# Zea mays LOC100278647, Uncharacterized protein [B6UBR4]

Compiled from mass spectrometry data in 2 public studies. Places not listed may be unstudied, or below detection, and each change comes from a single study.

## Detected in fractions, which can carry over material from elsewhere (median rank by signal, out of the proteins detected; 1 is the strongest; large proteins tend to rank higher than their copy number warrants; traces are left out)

- leaf, depleted of abundant proteins  #310 of 2100 (1 study)

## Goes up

- leaves of popcorn (Zea mays) inbred plants at V4 stage inoculated with Bipolaris maydis | SLB-resistant line L66 vs susceptible line L51, 4 days after B. maydis inoculation | quantified only in resistant 4 days (n=3)

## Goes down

- RuBisCO-depleted leaf extracts of maize inbred B73 | drought (10 days) vs well-watered, in inbred B73 | 1.5-fold (n=3)